## Candida albicans SKP1 E3 ubiquitin ligase complex SCF subunit

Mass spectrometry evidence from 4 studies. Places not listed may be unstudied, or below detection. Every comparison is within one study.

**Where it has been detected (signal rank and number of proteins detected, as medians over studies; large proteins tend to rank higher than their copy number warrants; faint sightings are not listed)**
• bone marrow-derived macrophages (Mus musculus with Candida albicans); rank 1100 of 9300 (1 study)
• cultured cells; rank 680 of 3600 (3 studies, 260 to 860)

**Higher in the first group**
• YNB-NAG vs YNB minimal medium, in Candida albicans SC5314 cells: 1.7× (n=4)